## Lipid species in cultured human medulloblastoma cell lines

Medulloblastoma, an embryonal brain tumour of the cerebellum, is represented here by established cell lines grown untreated in serum-containing media. Lipids were extracted with isopropanol and quantified as a predefined panel by targeted LC-MS in positive ion mode. The lines came from different culture media, so the profile reflects a mix of conditions.

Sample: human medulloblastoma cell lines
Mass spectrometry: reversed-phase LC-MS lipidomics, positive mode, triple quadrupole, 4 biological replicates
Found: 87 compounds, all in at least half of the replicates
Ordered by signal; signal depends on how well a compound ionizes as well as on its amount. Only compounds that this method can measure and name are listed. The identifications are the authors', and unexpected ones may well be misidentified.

| Rank | Metabolite |
| --- | --- |
| 1 | PC 34:1 |
| 2 | PC 32:1 |
| 3 | PC 36:2 |
| 4 | PC 34:2 |
| 5 | PC 32:0 |
| 6 | PC 36:1 |
| 7 | SM 40:1;O2 |
| 8 | SM 34:1;O2 |
| 9 | SM 34:2;O2 |
| 10 | SM with a 22:1 acyl chain |
| 11 | SM with a 24:1 acyl chain |
| 12 | PC 36:3 |
| 13 | PC 36:4 |
| 14 | TG 52:2 |
| 15 | PC 38:5 |
| 16 | PC 38:4 |
| 17 | TG 50:1 |
| 18 | PC 38:6 |
| 19 | LPC 16:0 |
| 20 | CE 18:1 |
| 21 | PC 32:2 |
| 22 | PC 38:2 |
| 23 | TG 52:1 |
| 24 | TG 54:3 |
| 25 | TG 54:2 |
| 26 | LPC 20:3 |
| 27 | TG 50:2 |
| 28 | TG 52:3 |
| 29 | CE 20:4 |
| 30 | LPC 18:0 |
| 31 | LPC 20:4 |
| 32 | SM with a 14:0 acyl chain |
| 33 | LPC 18:1 |
| 34 | CE 22:6 |
| 35 | TG 48:1 |
| 36 | CE 18:2 |
| 37 | TG 54:4 |
| 38 | LPE 18:0 |
| 39 | PC 40:6 |
| 40 | TG 56:3 |
| 41 | TG 56:8 |
| 42 | SM with a 18:1 acyl chain |
| 43 | PC 34:3 |
| 44 | DG 34:2 |
| 45 | TG 48:2 |
| 46 | TG 56:4 |
| 47 | CE 16:1 |
| 48 | CE 16:0 |
| 49 | TG 54:5 |
| 50 | SM with a 18:0 acyl chain |
| 51 | TG 50:3 |
| 52 | TG 54:1 |
| 53 | TG 56:6 |
| 54 | TG 50:0 |
| 55 | TG 54:6 |
| 56 | TG 52:4 |
| 57 | TG 48:0 |
| 58 | TG 46:0 |
| 59 | CE 20:3 |
| 60 | TG 56:2 |
| 61 | CE 20:5 |
| 62 | DG 36:1 |
| 63 | DG 34:1 |
| 64 | TG 46:1 |
| 65 | TG 52:5 |
| 66 | TG 56:5 |
| 67 | CE 18:0 |
| 68 | TG 56:7 |
| 69 | TG 54:7 |
| 70 | LPE 18:1 |
| 71 | PC 34:4 |
| 72 | LPE 22:6 |
| 73 | LPC 22:6 |
| 74 | TG 58:6 |
| 75 | TG 58:7 |
| 76 | CE 18:3 |
| 77 | SM with a 24:0 acyl chain |
| 78 | DG 36:2 |
| 79 | LPE 20:4 |
| 80 | SM with a 18:2 acyl chain |
| 81 | TG 58:8 |
| 82 | LPE 16:0 |
| 83 | LPC 16:1 |
| 84 | CE 14:0 |
| 85 | LPC 14:0 |
| 86 | LPC 18:2 |
| 87 | TG 48:3 |

PC 34:1 and PC 32:1 lead the list, and the saturated PC 32:0 also ranks high. Sphingomyelins such as SM 40:1;O2 and SM 34:1;O2 follow closely. Because each lipid class ionizes differently, comparisons between classes should be read with care.